BT_1529 Two-component system response regulator, Bacteroides thetaiotaomicron

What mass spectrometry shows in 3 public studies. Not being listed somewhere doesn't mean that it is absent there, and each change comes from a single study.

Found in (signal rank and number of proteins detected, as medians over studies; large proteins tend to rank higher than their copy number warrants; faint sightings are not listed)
cultured cells (Bacteroides thetaiotaomicron with Agathobacter rectalis): no. 660 of 2000 (1 study)
cultured cells: no. 850 of 2100 (2 studies, 690 to 1000)

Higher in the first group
egg-white protein vs glucose as sole carbon source, in Bacteroides thetaiotaomicron VPI-5482 cultures in minimal medium: 17x (n=3)
mucin vs glucose as sole carbon source, in Bacteroides thetaiotaomicron VPI-5482 cultures in minimal medium: 13x (n=3)
soy protein vs glucose as sole carbon source, in Bacteroides thetaiotaomicron VPI-5482 cultures in minimal medium: 17x (n=3)
yeast protein vs glucose as sole carbon source, in Bacteroides thetaiotaomicron VPI-5482 cultures in minimal medium: 14x (n=3)
BT1221 (G6PDH) deletion vs wild type, in whole cells of Bacteroides thetaiotaomicron VPI-5482: 1.8x (n=6)
rokA (glucokinase) deletion vs wild type, in whole cells of Bacteroides thetaiotaomicron VPI-5482: 2.1x (n=5)
rokA deletion in ppGpp0 background vs ppGpp0 alone, in whole cells of Bacteroides thetaiotaomicron VPI-5482: 1.6x (n=6)